# I79_010933 – Polynucleotide phosphorylase 1, Cricetulus griseus

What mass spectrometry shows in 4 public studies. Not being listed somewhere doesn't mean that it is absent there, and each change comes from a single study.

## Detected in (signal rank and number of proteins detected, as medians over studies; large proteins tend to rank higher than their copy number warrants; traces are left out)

  CHO-K1GS cells | #710 of 4700 (1 study)
  CHO-K1 cells | #1900 of 4400 (3 studies, 520 to 2500)

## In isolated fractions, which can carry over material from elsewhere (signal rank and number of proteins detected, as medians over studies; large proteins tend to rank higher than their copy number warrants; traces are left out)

  CHO cells, subcellular fractions pooled | #1000 of 4600 (1 study)